Tryptophan pathway metabolites in conditioned medium of human MDA-MB-231 breast cancer cells

Culture medium was collected from the triple-negative breast cancer cell line MDA-MB-231 after 48 hours under DMSO vehicle. It was profiled for a targeted panel of tryptophan-derived metabolites. These cells express high levels of IDO1, an enzyme that opens the indole ring of tryptophan to make N-formylkynurenine, which is then converted to kynurenine. Kynurenine can activate the aryl hydrocarbon receptor.

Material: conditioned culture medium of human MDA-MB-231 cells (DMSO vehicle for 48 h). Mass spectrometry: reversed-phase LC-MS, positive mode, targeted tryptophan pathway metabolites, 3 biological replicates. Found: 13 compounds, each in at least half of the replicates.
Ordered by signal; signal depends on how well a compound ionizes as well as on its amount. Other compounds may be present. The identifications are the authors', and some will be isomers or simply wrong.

Kynurenine; Tryptophan; Anthranilic acid; Indole-3-acetic acid; 5-Hydroxyindoleacetic acid; N-Formylkynurenine; Indole-3-acetaldehyde; 5-Hydroxytryptophan; Indoxyl; 3-Methyleneoxindole; Kynurenic acid; 8-Methoxykynurenic acid; 2-Aminomuconic acid.

Kynurenine gives the largest signal, ahead of tryptophan itself, which fits active IDO1-driven tryptophan catabolism and export of kynurenine into the medium. Anthranilic acid, a downstream kynurenine product, also ranks high. Tryptophan in the medium comes largely from the formulation and serum, so its signal reflects what the cells left behind as well as anything they exported.